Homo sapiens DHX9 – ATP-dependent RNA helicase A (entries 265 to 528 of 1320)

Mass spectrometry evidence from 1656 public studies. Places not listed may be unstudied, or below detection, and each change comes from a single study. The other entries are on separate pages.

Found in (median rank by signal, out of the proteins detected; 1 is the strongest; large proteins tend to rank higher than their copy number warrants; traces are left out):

- pluripotent stem cells	rank 150 of 5600 (1 study)
- neural progenitor cells	rank 150 of 5700 (5 studies, 97 to 280)
- iPSC-derived cortical neurons	rank 140 of 5500 (2 studies, 110 to 180)
- iPSC-derived neural stem cells	rank 76 of 1500 (1 study)
- Hs 578T cells	rank 150 of 5600 (2 studies, 100 to 190)
- SK-N-SH cells (Homo sapiens with West Nile virus)	rank 110 of 3200 (1 study)
- neuroblastoma cells	rank 100 of 2700 (2 studies, 71 to 140)
- iPSC-derived neural stem cells (Homo sapiens with Zika virus)	rank 77 of 1500 (1 study)
- mammary xenograft tumor (Homo sapiens with Mus musculus)	rank 180 of 8100 (1 study)
- retinal pigment epithelium	rank 170 of 7100 (1 study)
- MIA PaCa-2 cells	rank 140 of 5100 (13 studies, middle half 110 to 190)
- SW1990 cells	rank 170 of 7000 (1 study)
- NBL-S cells	rank 130 of 3900 (1 study)
- iPSC-derived myoblasts	rank 150 of 5700 (1 study)
- neural stem cells	rank 190 of 8400 (2 studies, 130 to 240)
- NUGC cells	rank 97 of 2200 (1 study)
- astrocytes (Homo sapiens with Human immunodeficiency virus 1 with Severe acute respiratory syndrome coronavirus 2)	rank 150 of 5600 (1 study)
- induced regulatory T cells	rank 120 of 3500 (1 study)
- SiHa cells (Homo sapiens with Human papillomavirus type 16)	rank 130 of 3900 (1 study)
- B-ALL cells	rank 88 of 1800 (1 study)
- BT12 cells	rank 100 of 2400 (1 study)
- pancreatic β-like cell spheroids	rank 100 of 2400 (1 study)
- NT2 cells	rank 160 of 6100 (2 studies, 150 to 180)
- U251 cells	rank 150 of 5400 (3 studies, 120 to 170)
- H4 cells	rank 150 of 5100 (1 study)
- Jurkat cells	rank 160 of 5600 (19 studies, middle half 94 to 210)
- ovarian tumor	rank 180 of 7300 (3 studies, 110 to 560)
- colorectal cancer organoids	rank 150 of 4600 (4 studies, 110 to 490)
- NCI-H929 cells	rank 200 of 8500 (1 study)
- IGROV1 cells	rank 160 of 5200 (1 study)
- valve interstitial cells	rank 190 of 7600 (1 study)
- VCaP cells	rank 170 of 6300 (2 studies, 100 to 240)
- HEK293T cells (Homo sapiens with Severe acute respiratory syndrome coronavirus 2)	rank 160 of 5200 (1 study)
- BJ-5ta cells	rank 180 of 6400 (1 study)
- cerebral organoids	rank 160 of 5400 (9 studies, middle half 79 to 540)
- AC16 cells (Homo sapiens with Severe acute respiratory syndrome coronavirus 2)	rank 140 of 4400 (1 study)
- A1847 cells	rank 150 of 4400 (1 study)
- Calu-3 cells	rank 190 of 7400 (2 studies, 66 to 310)
- LNCaP cells	rank 160 of 5000 (8 studies, middle half 110 to 200)
- A-498 cells	rank 160 of 5300 (2 studies, 150 to 170)
- PC-3 cells	rank 170 of 5800 (10 studies, middle half 130 to 270)
- A375 cells	rank 170 of 5600 (16 studies, middle half 74 to 190)
- SW48 cells	rank 130 of 3400 (1 study)
- OKF6/TERT1 cells	rank 140 of 4100 (1 study)
- CD3+ T cells	rank 120 of 3100 (1 study)
- SW1463 cells	rank 210 of 8600 (1 study)
- EA.hy926 cells	rank 200 of 7900 (2 studies, 150 to 250)
- fibroblasts (Homo sapiens with Murine respirovirus)	rank 190 of 7300 (1 study)
- N/TERT keratinocytes	rank 160 of 4700 (1 study)
- Ramos cells	rank 150 of 4500 (5 studies, 60 to 340)
- HPNE cells	rank 160 of 4900 (1 study)
- AsPC-1 cells	rank 140 of 4000 (3 studies, 120 to 160)
- MKN cells	rank 110 of 2200 (1 study)
- WM-266-4 cells	rank 110 of 2500 (1 study)
- QBI-293 cells	rank 190 of 7000 (1 study)
- THP-1 cells	rank 150 of 4400 (19 studies, middle half 98 to 240)
- glioma stem cells	rank 190 of 7000 (3 studies, 54 to 220)
- BT-474 cells	rank 180 of 5800 (4 studies, 73 to 470)
- HMC3 cells	rank 210 of 8100 (2 studies, 200 to 210)
- OCI cells	rank 120 of 2900 (1 study)
- lung microvascular endothelial cells	rank 160 of 4600 (1 study)
- brainstem organoids	rank 130 of 3000 (1 study)
- induced neurons	rank 180 of 5900 (5 studies, 95 to 350)
- ACHN cells	rank 140 of 3400 (1 study)
- MDA-MB-231 cells	rank 150 of 4100 (40 studies, middle half 110 to 280)
- kidney tubular epithelial cells	rank 230 of 9200 (1 study)
- NCI-H23 cells	rank 170 of 5400 (2 studies, 130 to 220)
- intestinal epithelial cell monolayers	rank 180 of 5500 (1 study)
- K562 cells	rank 180 of 5900 (24 studies, middle half 94 to 200)
- WPMY-1 cells	rank 130 of 3100 (1 study)
- A375R cells	rank 180 of 5600 (1 study)
- tumor	rank 190 of 6200 (1 study)
- brain organoids (Homo sapiens with Oropouche virus)	rank 170 of 5200 (1 study)
- NCI-H1975 cells	rank 180 of 5500 (2 studies, 110 to 240)
- UMRC-2 cells	rank 120 of 2400 (1 study)
- H460 cells	rank 170 of 4800 (2 studies, 160 to 170)
- T47D cells	rank 160 of 4300 (8 studies, middle half 120 to 220)
- H441 cells	rank 210 of 7600 (3 studies, 160 to 250)
- ovarian carcinoma	rank 160 of 4400 (1 study)
- regulatory T cells	rank 140 of 3100 (1 study)
- fibroblasts	rank 180 of 5700 (6 studies, 100 to 540)
- iPSC-derived neural stem cells (Homo sapiens with Dengue virus)	rank 94 of 1500 (1 study)
- NIH:OVCAR-3 cells	rank 170 of 4900 (1 study)
- HMy2.C1R cells	rank 220 of 7700 (1 study)
- bone marrow leukemic blasts	rank 110 of 2200 (1 study)
- diffuse intrinsic pontine glioma cells	rank 120 of 2600 (1 study)
- Panc-1 cells	rank 180 of 5300 (9 studies, middle half 160 to 390)
- hepatic stellate cells	rank 200 of 6400 (1 study)
- cortical neurons	rank 120 of 2200 (1 study)
- dermal microvascular endothelial cells	rank 210 of 6700 (2 studies, 170 to 240)
- triple-negative breast cancer cells	rank 120 of 2300 (1 study)
- MNT-1 cells	rank 190 of 5800 (2 studies, 98 to 280)
- KM12 cells	rank 190 of 5500 (2 studies, 160 to 220)
- astrocytes (Homo sapiens with Severe acute respiratory syndrome coronavirus 2)	rank 190 of 5600 (1 study)
- midbrain organoids	rank 170 of 4400 (2 studies, 160 to 180)
- 22Rv1 cells	rank 180 of 5100 (9 studies, middle half 75 to 230)
- HSC-6 cells	rank 150 of 3200 (1 study)
- activated CD4+ T cells	rank 150 of 3400 (1 study)
- ES-2 cells	rank 180 of 4800 (1 study)
- Capan-2 cells	rank 130 of 2400 (3 studies, 110 to 160)
- T24 cells	rank 170 of 4400 (4 studies, 49 to 760)
- conventional CD4+ T cells	rank 140 of 3000 (1 study)
- HepG2 cells	rank 200 of 5800 (21 studies, middle half 100 to 340)
- pericytes (Homo sapiens with Human immunodeficiency virus 1 with Severe acute respiratory syndrome coronavirus 2)	rank 210 of 6500 (1 study)
- SK-N-SH cells (Homo sapiens with Severe acute respiratory syndrome coronavirus 2)	rank 180 of 4600 (1 study)
- 92-1 cells	rank 140 of 2900 (1 study)
- LP-1 cells	rank 240 of 8100 (1 study)
- CD4+ CAR-T cells	rank 190 of 5100 (1 study)
- iPSC-derived retinal pigment epithelium	rank 230 of 7600 (1 study)
- HT-1080 cells	rank 190 of 5000 (5 studies, 56 to 460)
- BLM cells	rank 230 of 7700 (1 study)
- HPAC cells	rank 130 of 2400 (3 studies, 120 to 180)
- Tig120 fibroblasts	rank 160 of 3500 (1 study)
- C-33 A cells	rank 98 of 1400 (1 study)
- H1792 cells	rank 140 of 2900 (1 study)
- HFE cells	rank 110 of 1700 (1 study)
- iPSC-derived cardiomyocyte differentiation culture	rank 180 of 4400 (1 study)
- MRC-5 cells (Homo sapiens with Simian adenovirus Y25 with Severe acute respiratory syndrome coronavirus 2)	rank 210 of 5900 (1 study)
- CD8+ CAR-T cells	rank 220 of 6400 (1 study)
- T-ALL cells	rank 190 of 4800 (2 studies, 140 to 240)
- Purkinje cells	rank 160 of 3400 (1 study)
- AGS cells	rank 200 of 5300 (3 studies, 95 to 230)
- KGN cells	rank 180 of 4100 (3 studies, 160 to 200)
- JHOC-5 cells	rank 230 of 6900 (2 studies, 210 to 240)
- DU145 cells	rank 220 of 6200 (2 studies, 140 to 290)
- stem cell-derived cardiomyocyte aggregates	rank 180 of 4000 (1 study)
- OPM-2 cells	rank 250 of 8100 (1 study)
- OVCAR-3 cells	rank 240 of 7300 (3 studies, 62 to 300)
- pericytes (Homo sapiens with Severe acute respiratory syndrome coronavirus 2)	rank 220 of 6500 (1 study)
- RPMI-8226 cells	rank 200 of 4900 (3 studies, 96 to 200)
- ECRF24 cells	rank 160 of 3300 (1 study)
- low-density neutrophils	rank 160 of 3200 (1 study)
- LNCaP AI cells	rank 230 of 6700 (1 study)
- ChiPS4 cells	rank 180 of 3900 (1 study)
- HD-MB03 cells	rank 190 of 4300 (2 studies, 180 to 190)
- NLF cells	rank 170 of 3600 (1 study)
- HLE-B3 cells	rank 190 of 4600 (1 study)
- DLD-1 cells	rank 180 of 3800 (9 studies, middle half 150 to 190)
- astrocytes	rank 180 of 4000 (3 studies, 100 to 290)
- BE(2)-C cells	rank 210 of 5400 (2 studies, 150 to 270)
- BeWo b30 cells	rank 180 of 4000 (1 study)
- osteoblasts	rank 240 of 7100 (1 study)
- MD55A3 cells	rank 250 of 7700 (1 study)
- umbilical cord blood	rank 140 of 2200 (1 study)
- NCM460 cells	rank 110 of 1300 (1 study)
- PL45 cells	rank 140 of 2500 (1 study)
- H1688 cells	rank 140 of 2200 (1 study)
- ReN-derived astrocytes	rank 140 of 2300 (1 study)
- nasal epithelium ALI culture	rank 200 of 4300 (1 study)
- SK-MEL-2 cells	rank 240 of 6600 (1 study)
- HBEC3-KT cells	rank 200 of 4600 (1 study)
- nasal epithelium ALI culture (Homo sapiens with Severe acute respiratory syndrome coronavirus 2)	rank 200 of 4300 (1 study)
- SK-N-BE(2) cells	rank 240 of 6600 (2 studies, 25 to 460)
- UPMM3 cells	rank 170 of 3200 (1 study)
- pleura	rank 220 of 5500 (1 study)
- MOLM-13 cells	rank 210 of 4800 (4 studies, 72 to 260)
- OE33 cells	rank 210 of 4600 (2 studies, 54 to 360)
- kidney tubules	rank 220 of 5000 (1 study)
- iPSC-derived neurons	rank 250 of 6800 (6 studies, 49 to 470)
- MAST109 cells	rank 290 of 8700 (1 study)
- prostate cancer cells	rank 210 of 4500 (4 studies, 56 to 270)
- lung tumor	rank 210 of 4700 (5 studies, 110 to 500)
- hCMEC/D3 cells	rank 230 of 5500 (2 studies, 64 to 390)
- honeycomb cyst airway	rank 180 of 3500 (1 study)
- SK-MEL-147 cells	rank 280 of 8000 (1 study)
- PC-3 and PC-3M cells	rank 160 of 2600 (1 study)
- THP-1 macrophages	rank 200 of 4000 (10 studies, middle half 120 to 360)
- dentate gyrus	rank 220 of 4900 (1 study)
- Ishikawa cells	rank 230 of 5400 (2 studies, 97 to 360)
- SEM cells	rank 280 of 8100 (1 study)
- Huh1 cells	rank 240 of 5900 (2 studies, 83 to 390)
- vertebra bone marrow	rank 230 of 5400 (1 study)
- 786-O cells	rank 130 of 1600 (3 studies, 110 to 200)
- embryo	rank 110 of 1200 (1 study)
- K029A cells	rank 260 of 6600 (1 study)
- SUIT-2 cells	rank 150 of 2300 (2 studies, 140 to 160)
- cultured adipocytes	rank 240 of 6000 (1 study)
- prostate tumor xenograft	rank 120 of 1500 (1 study)
- kidney cortex	rank 180 of 3100 (3 studies, 74 to 460)
- U-87 MG cells	rank 230 of 5200 (4 studies, 150 to 410)
- HPAF-II cells	rank 170 of 2700 (3 studies, 120 to 170)
- MEG-01 cells	rank 270 of 7300 (2 studies, 230 to 320)
- MM.1S cells	rank 240 of 5600 (8 studies, middle half 130 to 370)
- pancreatic tumor epithelium	rank 180 of 3200 (1 study)
- monocytes (Homo sapiens with Zika virus)	rank 170 of 2800 (1 study)
- SiHa cells	rank 120 of 1400 (1 study)
- Caki-1 cells	rank 150 of 2200 (3 studies, 120 to 160)
- pancreatic islets	rank 220 of 4700 (3 studies, 180 to 270)
- KCNR cells	rank 300 of 8700 (1 study)
- breast tumor	rank 190 of 3200 (9 studies, middle half 160 to 240)
- OVSAHO cells	rank 230 of 5000 (1 study)
- dermal lymphatic endothelial cells	rank 220 of 4600 (1 study)
- placenta barrier model	rank 280 of 7000 (1 study)
- Mast97 cells	rank 310 of 8700 (1 study)
- naive B cells	rank 190 of 3300 (2 studies, 110 to 270)
- A431 cells	rank 260 of 6200 (4 studies, 85 to 380)
- iPSC-derived cardiomyocytes	rank 230 of 4600 (8 studies, middle half 120 to 290)
- pelvis bone marrow	rank 250 of 5500 (1 study)
- colorectal tumor	rank 210 of 4000 (5 studies, 190 to 550)
- small airway	rank 170 of 2600 (1 study)
- Caco-2 cells	rank 230 of 4500 (7 studies, 110 to 870)
- HK-2 cells (Homo sapiens with Severe acute respiratory syndrome coronavirus 2)	rank 220 of 4300 (1 study)
- THP-1 cells (Homo sapiens with Mycobacterium marinum)	rank 190 of 3100 (1 study)
- mammary epithelial and breast cancer cell lines	rank 220 of 4300 (1 study)
- MCF10A cells	rank 200 of 3400 (11 studies, middle half 150 to 300)
- HFFF2 cells	rank 280 of 6700 (1 study)
- KURAMOCHI cells	rank 240 of 5100 (1 study)
- granulosa cells	rank 220 of 4000 (4 studies, 110 to 420)
- head and neck squamous cell carcinoma tumor	rank 330 of 9200 (1 study)
- organotypic epidermis	rank 280 of 6700 (1 study)
- trophectoderm stem cells	rank 190 of 3000 (1 study)
- NCI-H292 cells	rank 160 of 2000 (1 study)
- intrahepatic cholangiocarcinoma cell lines	rank 180 of 2700 (1 study)
- metastatic tumor	rank 160 of 2100 (1 study)
- iris	rank 180 of 2800 (1 study)
- neuroepithelial stem cells	rank 200 of 3200 (1 study)
- HUVEC	rank 280 of 6000 (7 studies, 97 to 690)
- cancer-associated fibroblasts	rank 290 of 6700 (2 studies, 260 to 330)
- KM12SM cells	rank 290 of 6700 (1 study)
- RPE1 cells	rank 190 of 3000 (6 studies, 120 to 270)
- double-positive cells	rank 270 of 5800 (1 study)
- EGI-1 cells	rank 270 of 5800 (1 study)
- NCH82 cells	rank 180 of 2600 (1 study)
- trophoblast stem cells	rank 260 of 5200 (2 studies, 87 to 430)
- ARPE-19 cells	rank 290 of 6600 (2 studies, 120 to 460)
- RPTEC/TERT1 cells	rank 210 of 3300 (2 studies, 190 to 220)
- iPSC-derived endothelial cells	rank 300 of 6700 (1 study)
- OVCAR-8 cells	rank 280 of 6000 (3 studies, 84 to 360)
- HPDE cells	rank 180 of 2500 (1 study)
- LGG275 astrocytoma cells	rank 260 of 5300 (1 study)
- kidney tubulointerstitium	rank 300 of 6800 (1 study)
- LN-229 cells	rank 160 of 2000 (2 studies, 57 to 260)
- DAOY cells	rank 280 of 5900 (2 studies, 250 to 310)
- glioblastoma	rank 220 of 3400 (8 studies, middle half 140 to 360)
- differentiated neurons	rank 210 of 3200 (1 study)
- GAMG cells	rank 310 of 7000 (2 studies, 140 to 480)
- neurons	rank 280 of 5800 (1 study)
- AML cells	rank 280 of 5800 (4 studies, 50 to 370)
- H1299 cells	rank 320 of 7300 (3 studies, 320 to 1200)
- NCI-H1650 cells	rank 220 of 3300 (1 study)
- dental pulp stem cells	rank 250 of 4400 (1 study)
- BT40 cells	rank 260 of 4600 (1 study)
- colorectal adenoma	rank 270 of 5200 (2 studies, 240 to 300)
- CFPAC-1 cells	rank 180 of 2200 (2 studies, 170 to 180)
- ABC-1 cells	rank 220 of 3300 (1 study)
- MRC-5 cells	rank 220 of 3500 (3 studies, 160 to 350)
- A431/CCKBR cells	rank 220 of 3500 (1 study)
- H226 cells	rank 210 of 3100 (1 study)
- iPSC-derived dopaminergic neurons	rank 360 of 8800 (1 study)
- Hs 766T cells	rank 190 of 2400 (2 studies)
- exocrine pancreas parenchyma	rank 190 of 2500 (1 study)
- placental villi	rank 220 of 3200 (1 study)
- prostate cancer organoids	rank 320 of 7100 (1 study)
- KM12C cells	rank 320 of 6800 (1 study)
- melanoma	rank 330 of 7300 (3 studies, 230 to 770)
- brain endothelial cells	rank 360 of 8500 (1 study)
- LS174T cells	rank 270 of 4700 (2 studies, 160 to 390)
- UPMM2 cells	rank 220 of 3000 (1 study)
- HFF cells infected with parasites (Toxoplasma gondii with Homo sapiens)	rank 250 of 4000 (1 study)
- SK-OV-3 cells	rank 250 of 3900 (5 studies, 77 to 580)
- placental villi (Homo sapiens with Zika virus)	rank 230 of 3200 (1 study)
- HEK293A cells	rank 260 of 4400 (1 study)
- IMR-32 cells	rank 230 of 3200 (1 study)
- AC16 cells	rank 320 of 6500 (2 studies, 320 to 330)